# 40S ribosomal protein S8 (NCU08500) in Neurospora crassa

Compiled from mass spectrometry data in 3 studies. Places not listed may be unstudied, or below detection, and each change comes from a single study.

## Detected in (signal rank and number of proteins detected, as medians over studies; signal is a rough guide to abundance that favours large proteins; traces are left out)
• cultured cells [#200 of 3200 (2 studies, 190 to 210)]
• mycelium [#450 of 3600 (1 study)]
• conidia [#700 of 3600 (1 study)]